## Rho guanine nucleotide exchange factor 40 (ARHGEF40) in Homo sapiens (entries 1 to 200 of 400)

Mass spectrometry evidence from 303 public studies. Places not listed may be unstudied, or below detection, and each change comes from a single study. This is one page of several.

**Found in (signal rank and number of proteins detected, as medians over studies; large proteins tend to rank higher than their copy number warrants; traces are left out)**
• PSN1 cells — #660 of 8900 (1 study)
• chorionic villi — #350 of 1500 (1 study)
• fibroblasts (Homo sapiens with Murine respirovirus) — #1300 of 7300 (1 study)
• ERα-CALUX cells — #1300 of 4700 (1 study)
• cancer cell lines — #1600 of 7300 (1 study)
• GSC456 glioblastoma stem cells — #1700 of 7000 (1 study)
• soleus muscle — #1600 of 5800 (1 study)
• foreskin fibroblasts — #1800 of 7200 (1 study)
• MD55A3 cells — #1900 of 7700 (1 study)
• kidney tubular epithelial cells — #2000 of 9200 (1 study)
• decidua — #930 of 1900 (1 study)
• skeletal muscle fibers — #1200 of 2800 (2 studies, 500 to 1800)
• lentoid bodies — #2200 of 8700 (1 study)
• 1321N1 cells — #2400 of 11000 (1 study)
• 1BR3-hTERT cells — #2000 of 7400 (1 study)
• synovial membrane — #2000 of 7000 (1 study)
• TIG-3 cells — #2000 of 6700 (1 study)
• CHP-212 cells — #1100 of 1900 (1 study)
• mesangial cells — #2100 of 6800 (1 study)
• embryoid bodies — #2200 of 7200 (1 study)
• D283 Med cells — #2600 of 9600 (1 study)
• Mast97 cells — #2500 of 8700 (1 study)
• THP-1 macrophages — #2000 of 5500 (3 studies, 2000 to 3500)
• heart — #1200 of 2000 (1 study)
• embryonic stem cells — #2600 of 9000 (3 studies, 2300 to 2600)
• MAST109 cells — #2600 of 8700 (1 study)
• hepatic stellate cells — #2200 of 6400 (1 study)
• HFFF-TERT fibroblasts (Homo sapiens with human cytomegalovirus) — #2100 of 5800 (1 study)
• SaOS-2 cells — #2100 of 5400 (2 studies, 1500 to 2800)
• BJ-5ta cells — #2300 of 6400 (1 study)
• pancreas — #2100 of 5400 (2 studies, 980 to 3300)
• cholangiocytes — #2500 of 7500 (1 study)
• KCNR cells — #2800 of 8700 (1 study)
• fibroblasts — #2600 of 7300 (3 studies, 1400 to 3900)
• U2OS cells — #2600 of 7400 (9 studies, middle half 2500 to 2900)
• ARPE-19 cells — #2500 of 6600 (2 studies, 2200 to 2800)
• DKFZ-BT40 cells — #2300 of 5600 (1 study)
• head and neck squamous cell carcinoma tumor — #3100 of 9200 (1 study)
• U-87 MG cells — #2900 of 7900 (2 studies, 2500 to 3200)
• adrenal gland — #2700 of 6900 (2 studies, 2200 to 3200)
• BT40 cells — #2200 of 4600 (1 study)
• DAOY cells — #2600 of 5900 (2 studies, 2500 to 2700)
• HFFF2 cells — #2700 of 6700 (1 study)
• aortic smooth muscle cells — #2400 of 5300 (1 study)
• mesenchymal stem cells — #2800 of 6900 (2 studies, 1400 to 4100)
• iPSC-derived neural cells — #3100 of 8300 (1 study)
• NB1 cells — #3100 of 8300 (2 studies, 2800 to 3500)
• RPTEC/TERT1 cells — #2200 of 4000 (1 study)
• hepatocytes — #2500 of 5100 (3 studies, 1900 to 2600)
• prostate — #2400 of 4700 (2 studies, 940 to 3800)
• valve interstitial cells — #3000 of 7600 (1 study)
• melanoma — #3000 of 7400 (2 studies, 2300 to 3700)
• SH-SY5Y cells — #3200 of 8400 (9 studies, middle half 3100 to 4200)
• A-498 cells — #3000 of 7400 (1 study)
• RD cells — #3100 of 7700 (2 studies, 2900 to 3300)
• LS180 cells — #3700 of 11000 (1 study)
• cartilage chondrocytes — #2000 of 3100 (1 study)
• skin fibroblasts — #3000 of 6500 (2 studies, 2700 to 3300)
• Huh7 cells — #3500 of 9000 (4 studies, 3200 to 5300)
• HFFF-TERT fibroblasts — #3100 of 6900 (2 studies, 3000 to 3100)
• Hs 578T cells — #2800 of 5800 (1 study)
• HFFF2 cells (Homo sapiens with Human betaherpesvirus 5) — #3100 of 6800 (1 study)
• DKFZ-BT66 cells — #2800 of 5700 (1 study)
• MRC-5 cells (Homo sapiens with Simian adenovirus Y25 with Severe acute respiratory syndrome coronavirus 2) — #2900 of 5900 (1 study)
• induced pluripotent stem cells — #3300 of 7800 (11 studies, middle half 2700 to 3600)
• HFF-1 cells — #3200 of 7200 (2 studies, 3000 to 3400)
• skin tumor — #3000 of 6500 (1 study)
• MDA-MB-231-LM2 cells — #2900 of 5600 (1 study)
• dermal fibroblasts — #2900 of 5800 (6 studies, 1100 to 4400)
• HFFF-TERT fibroblasts (Homo sapiens with Vaccinia virus) — #3200 of 6900 (2 studies)
• iPSC-derived astrocytes (Homo sapiens with JC polyomavirus) — #3300 of 7600 (1 study)
• Huh7 cells (Homo sapiens with MERS coronavirus) — #3200 of 6900 (1 study)
• HepG2 cells — #3400 of 7800 (12 studies, middle half 3000 to 4000)
• skin-derived mast cells — #2500 of 4100 (1 study)
• hTERT RPE-1 cells — #3400 of 7800 (2 studies, 2200 to 4600)
• AML cells — #2900 of 5400 (2 studies, 2800 to 3000)
• MEL202 R625G-DEG cells — #3500 of 7900 (1 study)
• MRC-5 cells — #3100 of 5900 (1 study)
• bone marrow mesenchymal stem cells — #3000 of 5500 (2 studies, 2500 to 3500)
• keratinocytes — #2500 of 3800 (1 study)
• fibroblasts (Homo sapiens with Human betaherpesvirus 5) — #3300 of 6900 (1 study)
• SW1463 cells — #3700 of 8600 (1 study)
• SK-MEL-28 cells — #4200 of 11000 (1 study)
• brain — #3200 of 6300 (1 study)
• midbrain organoids — #3200 of 6300 (1 study)
• iPSC-derived cardiac cells — #3400 of 6800 (1 study)
• colon — #2700 of 4300 (1 study)
• retinal pigment epithelium — #3500 of 7100 (1 study)
• A375 cells — #3700 of 8000 (5 studies, 2600 to 4900)
• induced neurons — #3600 of 7600 (3 studies, 2900 to 4500)
• K029A cells — #3400 of 6600 (1 study)
• hESC-derived organoids — #3500 of 7200 (1 study)
• GAMG cells — #3500 of 7000 (2 studies, 3200 to 3800)
• NCI-H660 cells — #4100 of 9500 (1 study)
• SCC13 cells — #2800 of 4400 (1 study)
• iPSC-derived astrocytes — #3500 of 6900 (3 studies, 2600 to 4400)
• liver sinusoidal endothelial cells — #3500 of 6800 (1 study)
• HFFF-TERT fibroblasts (Homo sapiens with Human betaherpesvirus 5) — #3600 of 7000 (2 studies, 3500 to 3700)
• MDA-MB-231 cells — #3800 of 7900 (6 studies, 2600 to 5900)
• LX-2 cells — #3700 of 7300 (2 studies, 2800 to 4600)
• breast tumor — #3600 of 6700 (1 study)
• VL-17A cells — #3400 of 6100 (1 study)
• H9 embryonic stem cells — #2900 of 4600 (1 study)
• THP-1 macrophages (Homo sapiens with Vaccinia virus) — #3700 of 7200 (1 study)
• BT-20 cells — #4000 of 8100 (1 study)
• iPSC-derived macrophages — #4200 of 9100 (1 study)
• colon goblet cells — #3600 of 6800 (1 study)
• HFF-1 cells (Homo sapiens with Human betaherpesvirus 5) — #3200 of 5100 (1 study)
• diffuse intrinsic pontine glioma cells — #2800 of 4100 (1 study)
• neural stem cells — #4100 of 8400 (2 studies, 3900 to 4400)
• H4 cells — #3200 of 5100 (1 study)
• dental pulp stem cells — #3000 of 4400 (1 study)
• MDA-MB-468 cells — #4100 of 8200 (2 studies, 3500 to 4700)
• HAP1 cells — #4200 of 8500 (3 studies, 3200 to 5700)
• low-grade serous ovarian carcinoma cell lines — #3400 of 5500 (1 study)
• gingival fibroblasts (Homo sapiens with Human alphaherpesvirus 1) — #3300 of 5200 (1 study)
• HaCaT cells — #4300 of 9000 (2 studies, 4100 to 4600)
• stem cell-derived cerebral organoids — #3400 of 5600 (1 study)
• osteoblasts — #3900 of 7100 (1 study)
• glioma stem cells — #3900 of 7000 (3 studies, 1800 to 3900)
• T47D cells — #3400 of 5600 (1 study)
• iPSC-derived neuronal cells — #4000 of 7600 (1 study)
• microglia — #3900 of 7200 (1 study)
• SW1990 cells — #3900 of 7000 (1 study)
• liver — #3800 of 6600 (2 studies, 3100 to 4500)
• blood neutrophils — #3300 of 5000 (1 study)
• liver spheroids — #3600 of 5900 (1 study)
• proximal tubular epithelial cells — #3700 of 6400 (1 study)
• U251 cells — #3800 of 6600 (2 studies, 3800 to 3900)
• A2780 cells — #4100 of 7600 (2 studies, 3600 to 4600)
• SK-BR-3 cells — #3500 of 5600 (1 study)
• LPS141 cells — #3800 of 6600 (1 study)
• A549 cells — #4100 of 7500 (9 studies, middle half 3800 to 4400)
• iPSC-derived microglia — #3900 of 6700 (2 studies, 3600 to 4200)
• HT-1080 cells — #4400 of 8500 (2 studies, 4200 to 4600)
• NCI-H2030 cells — #3800 of 6200 (1 study)
• ovarian tumor — #4100 of 7300 (1 study)
• cancer-associated fibroblasts — #3900 of 6700 (2 studies, 3900 to 4000)
• colon organoids — #4200 of 7500 (1 study)
• glioblastoma cells — #4100 of 7200 (3 studies, 3300 to 4100)
• BT-474 cells — #4300 of 7700 (2 studies, 3000 to 5500)
• SK-MEL-2 cells — #4300 of 8000 (1 study)
• articular chondrocytes — #4100 of 7200 (1 study)
• monocyte-derived macrophages — #3700 of 5700 (1 study)
• neural progenitor cells — #4200 of 7500 (2 studies, 3800 to 4600)
• iPSC-derived retinal pigment epithelium — #4300 of 7600 (1 study)
• exocrine pancreas parenchyma — #3800 of 5900 (1 study)
• SNU-387 cells — #3900 of 6300 (2 studies, 3300 to 4500)
• enteroids — #3900 of 6300 (1 study)
• HT-29 cells — #4500 of 8300 (2 studies, 4300 to 4700)
• iPSC-derived cardiomyocytes — #3900 of 6200 (3 studies, 3400 to 3900)
• pleura — #3700 of 5500 (1 study)
• differentiated neural progenitor cells — #3800 of 5900 (1 study)
• pericytes (Homo sapiens with Severe acute respiratory syndrome coronavirus 2) — #4000 of 6500 (1 study)
• MCF10A cells — #4300 of 7500 (2 studies, 3500 to 5100)
• pancreatic neuroendocrine neoplasm — #4200 of 7000 (1 study)
• cultured adipocytes — #3900 of 6000 (1 study)
• pericytes — #4000 of 6500 (1 study)
• germinal vesicle oocytes — #3900 of 6000 (1 study)
• TT cells — #4500 of 8100 (1 study)
• pericytes (Homo sapiens with Human immunodeficiency virus 1 with Severe acute respiratory syndrome coronavirus 2) — #4100 of 6500 (1 study)
• giant cell tumor of bone cells — #4300 of 7000 (1 study)
• Hep3B2.1-7 cells — #4100 of 6600 (1 study)
• Huh7 cells (Homo sapiens with SARS coronavirus) — #4100 of 6500 (1 study)
• 2-cell embryo — #4000 of 6100 (1 study)
• SK-MEL-147 cells — #4600 of 8000 (1 study)
• cardiac organoids — #4200 of 6600 (1 study)
• U1 cells (Homo sapiens with Human immunodeficiency virus 1) — #4200 of 6400 (1 study)
• SK-N-BE(2) cells — #4300 of 6800 (2 studies, 4200 to 4400)
• IMR-90 cells — #4500 of 7500 (1 study)
• OCI-AML3 cells — #4100 of 6000 (1 study)
• A549 cells (Homo sapiens with Influenza A virus) — #4900 of 8800 (2 studies, 4800 to 5000)
• cultured cancer cells — #4800 of 8300 (1 study)
• NCI-H1975 cells — #4700 of 7900 (1 study)
• medulloblastoma — #4800 of 8200 (1 study)
• synovial fibroblasts — #4100 of 6000 (1 study)
• iPSC-derived neurons — #4600 of 7500 (4 studies, 3500 to 5800)
• medulloblastoma tumor — #4800 of 8300 (1 study)
• CD34+ hematopoietic stem/progenitor cells — #4400 of 7000 (1 study)
• pancreatic tumor — #4900 of 8200 (2 studies, 4100 to 5600)
• OECM-1 cells — #4400 of 6700 (1 study)
• WM239A cells — #4600 of 7200 (1 study)
• HEK293T cells — #5200 of 9000 (2 studies, 4900 to 5400)
• osteosarcoma cells — #4600 of 7100 (1 study)
• SNU-423 cells — #4500 of 6600 (1 study)
• RKO cells — #4700 of 7100 (2 studies, 4200 to 5100)
• KBM-7 cells — #4800 of 7500 (1 study)
• leukemic stem/progenitor cells — #4900 of 7800 (1 study)
• MIA PaCa-2 cells — #4900 of 7800 (2 studies, 4300 to 5600)
• iPSC-derived endothelial cells — #4600 of 6700 (1 study)
• breast — #4800 of 7300 (1 study)
• COR-L24 cells — #5200 of 8500 (1 study)
• renal proximal tubular epithelial cells (Homo sapiens with BK polyomavirus) — #5000 of 7500 (1 study)
• renal proximal tubular epithelial cells — #5000 of 7500 (1 study)
• HEK293 cells — #5000 of 7600 (8 studies, middle half 4600 to 5200)
• colorectal tumor — #5900 of 10000 (1 study)
• lung — #5800 of 9800 (2 studies, 5700 to 6000)
• RC-K8 cells — #5300 of 7800 (1 study)
• HCT116 cells — #5700 of 9000 (3 studies, 4700 to 6000)
• iPSC-derived dopaminergic neurons — #5900 of 8800 (1 study)